PC 18:1_26:1

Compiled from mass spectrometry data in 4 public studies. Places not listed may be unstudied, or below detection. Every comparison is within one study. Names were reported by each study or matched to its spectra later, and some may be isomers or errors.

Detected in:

• A549 cells (Homo sapiens) | 1 study
• A549 cells (Homo sapiens with Rickettsia parkeri) | 1 study
• MIA PaCa-2 cells (Homo sapiens) | 1 study
• brain (Mus musculus) | 1 study
• CD8+ T cells (Mus musculus) | 1 study